Collagen alpha-2(I) chain (COL1A2), Canis lupus

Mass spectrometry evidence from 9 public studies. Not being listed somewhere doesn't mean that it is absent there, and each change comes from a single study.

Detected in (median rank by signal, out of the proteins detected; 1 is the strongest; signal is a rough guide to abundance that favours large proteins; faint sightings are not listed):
• mammary gland stroma  #4 of 160 (1 study)
• bone  #8 of 110 (1 study)
• mammary tumor  #60 of 2000 (1 study)
• cerebrospinal fluid  #210 of 1000 (1 study)
• endothelial colony-forming cells  #3900 of 7200 (1 study)

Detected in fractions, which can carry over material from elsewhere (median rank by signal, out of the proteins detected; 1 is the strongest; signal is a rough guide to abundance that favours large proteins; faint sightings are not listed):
• adipose-derived mesenchymal stem cells, culture medium  #4 of 580 (2 studies, 1 to 8)
• bone marrow mesenchymal stem cells, culture medium  #5 of 560 (1 study)
• cerebrospinal fluid, extracellular vesicles  #20 of 1300 (1 study)
• cerebrospinal fluid, SEC fraction 4  #27 of 1100 (1 study)
• cerebrospinal fluid, SEC fraction 5  #100 of 1200 (1 study)
• dog uterine stromal cells, extracellular vesicles  #250 of 2200 (1 study)
• cerebrospinal fluid, depleted of abundant proteins  #240 of 1100 (1 study)

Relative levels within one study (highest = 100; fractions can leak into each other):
• fractions of cerebrospinal fluid: SEC fraction 4 100, extracellular vesicles 88, SEC fraction 5 10, whole 4, down to depleted of abundant proteins 3

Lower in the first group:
• cancer-associated stroma vs matched normal stroma, in laser-capture microdissected stroma of canine simple mammary carcinoma tissue: 8.2× (n=14)

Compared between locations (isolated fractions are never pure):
• SEC fraction 3 (EV-enriched) vs intact CSF, in pooled cerebrospinal fluid from dogs: 22× higher (n=3)
• SEC fraction 3 vs SEC fraction 5, in pooled cerebrospinal fluid from dogs: 6.4× higher (n=3)